# Rab-like protein 3 (RABL3), Gallus gallus

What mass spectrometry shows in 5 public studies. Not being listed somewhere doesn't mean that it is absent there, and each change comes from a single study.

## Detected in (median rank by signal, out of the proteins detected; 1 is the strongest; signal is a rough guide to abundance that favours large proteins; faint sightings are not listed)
DT40 cells — rank 2700 of 6100 (1 study)
brain — rank 3100 of 6300 (1 study)
bursa of Fabricius (Gallus gallus with Reticuloendotheliosis virus) — rank 3000 of 5600 (1 study)
midbrain — rank 3800 of 5800 (1 study)

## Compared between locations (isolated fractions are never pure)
migrasomes (collagen) vs cell body, in Gallus gallus embryo cells: 2.4x higher (n=3)